# Metabolites identified across pooled tissues of the legume Sesbania cannabina

Sesbania cannabina is a fast-growing annual legume grown as green manure and forage and for reclaiming saline soils. Extracts from several of its tissues were combined and analysed by liquid chromatography with tandem mass spectrometry. Compounds were named by matching their fragment spectra against reference libraries.

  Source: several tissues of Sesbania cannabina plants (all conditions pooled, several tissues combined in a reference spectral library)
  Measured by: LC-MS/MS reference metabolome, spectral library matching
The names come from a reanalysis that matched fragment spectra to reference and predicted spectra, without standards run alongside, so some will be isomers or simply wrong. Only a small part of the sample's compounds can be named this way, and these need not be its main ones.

  4',6,7-Trimethoxyisoflavone
  4-Oxododecanedioic acid
  5'-Methylthioadenosine
  Arginine
  Guanine
  Guanosine
  Hemiphloin
  Histidine
  Inermin
  Loliolide
  N-Acetyltryptophan
  N6-Succinyladenosine
  N6-Threonylcarbamoyladenosine
  Nicotinamide riboside
  Odoratin
  Pantothenic acid
  Phosphocholine
  Prunetin
  Pseudobaptigenin
  Riboflavin
  S-Methylmethionine
  Thiamine
  Tryptophan
  Valylphenylalanine

Several isoflavones (prunetin, pseudobaptigenin, odoratin and 4',6,7-trimethoxyisoflavone) and the pterocarpan inermin, also called maackiain, were matched, a class of phenolics typical of legumes. Alongside them are common primary metabolites such as amino acids, nucleosides and the B vitamins riboflavin, thiamine and pantothenic acid, plus S-methylmethionine, a compound characteristic of plants. Every name rests on a library match in a single run, so individual assignments, especially among closely related isoflavone isomers, should be treated as tentative.